**PI 16:1_17:0**

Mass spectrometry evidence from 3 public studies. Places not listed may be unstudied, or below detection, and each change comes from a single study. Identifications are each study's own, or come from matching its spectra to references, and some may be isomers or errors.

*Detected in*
  tongue (Homo sapiens): 1 study
  MIA PaCa-2 cells (Homo sapiens): 1 study
  bone marrow-derived macrophages (Mus musculus): 1 study

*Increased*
  bone marrow-derived macrophages from mice | LPS plus IFNγ vs untreated | 2.4× (n=4)